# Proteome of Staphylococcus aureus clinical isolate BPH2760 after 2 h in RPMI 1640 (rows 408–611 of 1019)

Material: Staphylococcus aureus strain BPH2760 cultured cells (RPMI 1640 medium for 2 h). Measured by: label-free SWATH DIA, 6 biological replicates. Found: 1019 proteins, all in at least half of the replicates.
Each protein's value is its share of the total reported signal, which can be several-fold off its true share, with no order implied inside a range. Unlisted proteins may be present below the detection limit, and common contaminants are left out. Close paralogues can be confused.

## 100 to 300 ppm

| Gene | Protein |
| --- | --- |
| abcA | ABC transporter ATP-binding protein |
| accA | Acetyl-coenzyme A carboxylase carboxyl transferase subunit alpha |
| accB | acetyl-CoA carboxylase biotin carboxyl carrier protein |
| accD | Acetyl-coenzyme A carboxylase carboxyl transferase subunit beta |
| ald2 | Alanine dehydrogenase 2 |
| aldA2 | aldehyde dehydrogenase |
| apt | Adenine phosphoribosyltransferase |
| argR | Arginine repressor |
| aroC | Chorismate synthase |
| atpC | ATP synthase epsilon chain |
| bcp | thioredoxin-dependent thiol peroxidase |
| bshC | Putative cysteine ligase BshC |
| coaE | Dephospho-CoA kinase |
| cpfC | Coproporphyrin III ferrochelatase |
| csd | Probable cysteine desulfurase |
| dagK | Diacylglycerol kinase |
| dltC | D-alanyl carrier protein |
| dltD | D-alanyl-lipoteichoic acid biosynthesis protein DltD |
| dnaA | Chromosomal replication initiator protein DnaA |
| esaA | Type VII secretion system accessory factor EsaA |
| fabZ | 3-hydroxyacyl-[acyl-carrier-protein] dehydratase FabZ |
| fbp | Fructose-1,6-bisphosphatase class 3 |
| femB | Aminoacyltransferase FemB |
| femX | Lipid II:glycine glycyltransferase |
| ffh | signal recognition particle protein |
| fmt | Methionyl-tRNA formyltransferase |
| fni | Isopentenyl-diphosphate delta-isomerase |
| folA | Dihydrofolate reductase |
| folE2 | GTP cyclohydrolase FolE2 |
| ftsY | signal recognition particle-docking protein FtsY |
| fur | Ferric uptake regulation protein |
| gcvH | Glycine cleavage system H protein |
| glcB | PTS system glucoside-specific EIICBA component |
| glk | ROK family glucokinase |
| gmk | Guanylate kinase |
| gpmA | 2,3-bisphosphoglycerate-dependent phosphoglycerate mutase |
| gtaB | UTP--glucose-1-phosphate uridylyltransferase |
| hemE | Uroporphyrinogen decarboxylase |
| hisC | Histidinol-phosphate aminotransferase |
| hisS | Histidine--tRNA ligase |
| hslV | ATP-dependent protease subunit HslV |
| hutU | Urocanate hydratase |
| isaA | Probable transglycosylase IsaA |
| isdA | Iron-regulated surface determinant protein A |
| isdB | Iron-regulated surface determinant protein B |
| katA | Catalase |
| lacF | PTS system lactose-specific EIIA component |
| lipA | Lipoyl synthase |
| lipM | lipoate--protein ligase family protein |
| manA2 | mannose-6-phosphate isomerase, class I |
| map | Methionine aminopeptidase |
| menG | Demethylmenaquinone methyltransferase |
| mnmE | tRNA modification GTPase MnmE |
| mnmG | tRNA uridine 5-carboxymethylaminomethyl modification enzyme MnmG |
| mqo1 | Probable malate:quinone oxidoreductase 1 |
| mtlD | Mannitol-1-phosphate 5-dehydrogenase |
| mtnN | 5'-methylthioadenosine/S-adenosylhomocysteine nucleosidase |
| murA2 | UDP-N-acetylglucosamine 1-carboxyvinyltransferase 2 |
| murB | UDP-N-acetylenolpyruvoylglucosamine reductase |
| murD | UDP-N-acetylmuramoylalanine--D-glutamate ligase |
| murE | UDP-N-acetylmuramoyl-L-alanyl-D-glutamate--L-lysine ligase |
| murF | UDP-N-acetylmuramoyl-tripeptide--D-alanyl-D-alanine ligase |
| murI | Glutamate racemase |
| murT | Lipid II isoglutaminyl synthase (glutamine-hydrolyzing) subunit MurT |
| nagA | N-acetylglucosamine-6-phosphate deacetylase |
| nfo | Probable endonuclease 4 |
| nrdD | anaerobic ribonucleoside-triphosphate reductase |
| nusB | Transcription antitermination protein NusB |
| odhA | 2-oxoglutarate dehydrogenase E1 component |
| odhB | Dihydrolipoyllysine-residue succinyltransferase component of 2-oxoglutarate dehydrogenase complex |
| panC | Pantothenate synthetase |
| parC | DNA topoisomerase 4 subunit A |
| parE | DNA topoisomerase 4 subunit B |
| pcrA | ATP-dependent DNA helicase PcrA |
| pepA1 | M42 family peptidase |
| pgcA | Phosphoglucomutase |
| pheS | Phenylalanine--tRNA ligase alpha subunit |
| plsX | Phosphate acyltransferase |
| prfC | Peptide chain release factor 3 |
| ptpA | Low molecular weight protein-tyrosine-phosphatase PtpA |
| purR | pur operon repressor |
| queA | S-adenosylmethionine:tRNA ribosyltransferase-isomerase |
| queF | NADPH-dependent 7-cyano-7-deazaguanine reductase |
| rbfA | Ribosome-binding factor A |
| recN | DNA repair protein RecN |
| ribF | riboflavin biosynthesis protein RibF |
| rluB | rRNA pseudouridine synthase |
| rnr | ribonuclease R |
| rot | HTH-type transcriptional regulator rot |
| rpiA | Ribose-5-phosphate isomerase A |
| rplX | Large ribosomal subunit protein uL24 |
| rpoE | Probable DNA-directed RNA polymerase subunit delta |
| rpsU | Small ribosomal subunit protein bS21 |
| rqcH | fibronectin-binding domain-containing protein |
| rsbU | serine phosphatase |
| rsbV | Anti-sigma-B factor antagonist |
| rsfS | ribosome silencing factor |
| rsmH | Ribosomal RNA small subunit methyltransferase H |
| SACOL0267 | Uncharacterized protein |
| SACOL0399 | aldehyde reductase |
| SACOL0409 | LLM class flavin-dependent oxidoreductase |
| SACOL0449 | NDxxF motif lipoprotein |
| SACOL0455 | DNA-binding protein |
| SACOL0525 | Protein from nitrogen regulatory protein P-II (GLNB) family |
| SACOL0552 | RNA-binding protein S1 |
| SACOL0578 | Putative TrmH family tRNA/rRNA methyltransferase |
| SACOL0599 | Uncharacterized epimerase/dehydratase SACOL0599 |
| SACOL0612 | glycosyltransferase |
| SACOL0655 | aldo/keto reductase |
| SACOL0665 | ABC transporter substrate-binding protein |
| SACOL0707 | dihydroxyacetone kinase subunit DhaK |
| SACOL0708 | dihydroxyacetone kinase subunit L |
| SACOL0738 | Uncharacterized protein |
| SACOL0751 | deoxyribodipyrimidine photo-lyase |
| SACOL0767 | DoxX family protein |
| SACOL0768 | DM13 domain-containing protein |
| SACOL0805 | glycerate kinase |
| SACOL0812 | DegV domain-containing protein SACOL0812 |
| SACOL0861 | cold-shock protein |
| SACOL0876 | arsenate reductase family protein |
| SACOL0932 | D-glycerate dehydrogenase |
| SACOL0976 | Cof-type HAD-IIB family hydrolase |
| SACOL1034 | lipoate--protein ligase |
| SACOL1115 | UPF0637 protein SACOL1115 |
| SACOL1162 | dITP/XTP pyrophosphatase |
| SACOL1189 | Uncharacterized N-acetyltransferase SACOL1189 |
| SACOL1231 | protein-serine/threonine phosphatase Stp1 |
| SACOL1297 | insulinase family protein |
| SACOL1298 | insulinase family protein |
| SACOL1307 | TIGR00282 family metallophosphoesterase |
| SACOL1308 | 2-oxoacid:acceptor oxidoreductase subunit alpha |
| SACOL1350 | Uncharacterized protein |
| SACOL1366 | Uncharacterized protein |
| SACOL1402 | M42 family peptidase |
| SACOL1460 | DegV domain-containing protein SACOL1460 |
| SACOL1464 | Bacilliredoxin SACOL1464 |
| SACOL1483 | class I SAM-dependent RNA methyltransferase |
| SACOL1520 | YpdA family putative bacillithiol disulfide reductase |
| SACOL1541 | transcriptional repressor |
| SACOL1555 | M20/M25/M40 family metallo-hydrolase |
| SACOL1560 | 2-oxo acid dehydrogenase subunit E2 |
| SACOL1562 | thiamine pyrophosphate-dependent dehydrogenase E1 component subunit alpha |
| SACOL1620 | Putative pyruvate, phosphate dikinase regulatory protein |
| SACOL1628 | PhoH family protein |
| SACOL1651 | ribosome assembly RNA-binding protein YhbY |
| SACOL1681 | Rrf2 family transcriptional regulator |
| SACOL1724 | NUDIX domain-containing protein |
| SACOL1756 | Uncharacterized peptidase SACOL1756 |
| SACOL1776 | 1-acyl-sn-glycerol-3-phosphate acyltransferase |
| SACOL1791 | DNA translocase FtsK |
| SACOL1802 | YtxH domain-containing protein |
| SACOL1885 | serine hydrolase family protein |
| SACOL1895 | YtxH domain-containing protein |
| SACOL1899 | DNA double-strand break repair Rad50 ATPase |
| SACOL1900 | exonuclease SbcCD subunit D |
| SACOL1933 | Uncharacterized protein SACOL1933 |
| SACOL1992 | thioredoxin family protein |
| SACOL2006 | Uncharacterized leukocidin-like protein 2 |
| SACOL2020 | nitroreductase family protein |
| SACOL2053 | RNA-binding transcriptional accessory protein |
| SACOL2133 | EVE domain-containing protein |
| SACOL2136 | SDR family oxidoreductase |
| SACOL2175 | alkaline shock response membrane anchor protein AmaP |
| SACOL2177 | Zinc-type alcohol dehydrogenase-like protein SACOL2177 |
| SACOL2178 | NADP-dependent oxidoreductase |
| SACOL2278 | acyl-CoA dehydrogenase |
| SACOL2297 | Monooxygenase family protein |
| SACOL2300 | DUF1641 domain-containing protein |
| SACOL2302 | transcriptional regulator |
| SACOL2318 | Activator of Hsp90 ATPase homologue 1/2-like C-terminal domain-containing protein |
| SACOL2321 | SDR family oxidoreductase |
| SACOL2345 | alpha/beta hydrolase |
| SACOL2365 | Uncharacterized lipoprotein SACOL2365 |
| SACOL2367 | oxidoreductase |
| SACOL2412 | penicillin-hydrolyzing class A beta-lactamase BlaZ |
| SACOL2453 | ABC transporter ATP-binding protein |
| SACOL2467 | DUF1307 domain-containing protein |
| SACOL2499 | helicase |
| SACOL2532 | N-acetyltransferase |
| SACOL2560 | hydroxymethylglutaryl-CoA reductase, degradative |
| SACOL2566 | MmpL efflux pump, putative |
| SACOL2597 | Uncharacterized hydrolase SACOL2597 |
| SACOL2711 | UPF0312 protein SACOL2711 |
| saeS | Histidine protein kinase SaeS |
| sarS | HTH-type transcriptional regulator SarS |
| sarX | HTH-type transcriptional regulator SarX |
| sarZ | HTH-type transcriptional regulator SarZ |
| sasD | cell-wall-anchored protein SasD |
| secD | protein translocase subunit SecDF |
| serA | phosphoglycerate dehydrogenase |
| sirA | staphyloferrin B ABC transporter substrate-binding protein SirA |
| sodM | Superoxide dismutase [Mn/Fe] 2 |
| ssb | Single-stranded DNA-binding protein 1 |
| tarI2 | Ribitol-5-phosphate cytidylyltransferase 2 |
| thyA | Thymidylate synthase |
| tmk | Thymidylate kinase |
| topA | DNA topoisomerase 1 |
| tsaD | tRNA N6-adenosine threonylcarbamoyltransferase |
| udk | Uridine kinase |
| uvrA | UvrABC system protein A |
| vraR | Response regulator protein VraR |
| walR | Transcriptional regulatory protein WalR |
| xpt | Xanthine phosphoribosyltransferase |
| yidC | Membrane protein insertase YidC |